== PP_1246 (Conserved domain protein), Pseudomonas putida ==

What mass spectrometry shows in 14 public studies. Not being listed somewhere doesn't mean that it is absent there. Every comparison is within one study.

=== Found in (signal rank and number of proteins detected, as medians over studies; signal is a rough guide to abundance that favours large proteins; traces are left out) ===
• cultured cells — no. 560 of 2000 (14 studies, middle half 400 to 980)

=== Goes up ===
• Pseudomonas putida KT2440 cultures; CRISPRi of PP_0226, PP_0597, PP_4678 vs control strain: 2.4-fold (n=3)
• Pseudomonas putida KT2440 CRISPRi strains engineered for isoprenol production; CRISPRi PP_0368+PP_0751+PP_4189 vs control strain: 2.6-fold (n=3)
• Pseudomonas putida KT2440 CRISPRi strains engineered for isoprenol production; CRISPRi PP_0368+PP_0812+PP_0813+PP_0815 vs control strain: 1.9-fold (n=3)
• Pseudomonas putida KT2440 CRISPRi strains engineered for isoprenol production; CRISPRi PP_0368+PP_0812+PP_0815+PP_2136 vs control strain: 1.9-fold (n=3)
• Pseudomonas putida KT2440 CRISPRi strains engineered for isoprenol production; CRISPRi PP_0368+PP_0812+PP_4189 vs control strain: 2.2-fold (n=3); this study has 2 more such comparisons

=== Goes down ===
• engineered Pseudomonas putida KT2440 strain 2162 cells; gacA deletion vs parent strain: quantified only in parent 2162 (n=4)
• Pseudomonas putida KT2440 wild-type strain cultures; acetate vs glucose as carbon source: 2.5-fold (n=3)
• cells of engineered Pseudomonas putida KT2440 strains; evolved strain LSM1 vs parental strain JE3692, both in glucose minimal medium: 3.7-fold (n=4)
• cells of engineered Pseudomonas putida KT2440 strains; evolved strain LSM1 vs parental strain JE3692, both in high sugar mixture medium: 4.3-fold (n=4)
• Pseudomonas putida KT2440 engineered strain 2595; 24 h vs 8 h in deepwell plates: 8.5-fold (n=3)
• Pseudomonas putida KT2440 engineered strain 2595; 48 h vs 8 h in deepwell plates: 4.2-fold (n=3)
• Pseudomonas putida KT2440 engineered strain 2595; 24 h vs 8 h in tubes: 22-fold (n=3)
• Pseudomonas putida KT2440 engineered strain 2595; 48 h vs 8 h in tubes: 230-fold (n=3)
• rhamnolipid-producing Pseudomonas putida JAG1 (KT2440 derivative) cells grown in M9 mineral medium; acetate vs glucose as sole carbon source: 1.6-fold (n=5)
• genome-reduced Pseudomonas putida KT2440 SEM1.4 cells grown on acetate minimal medium; acetate-evolved clone vs parental strain, both grown in 100 mM acetate: quantified only in Parental (n=4)
• genome-reduced Pseudomonas putida KT2440 SEM1.4 cells grown on acetate minimal medium; gacA E197K and fabB L77P double mutant vs parental strain, both grown in 100 mM acetate: quantified only in Parental (n=4)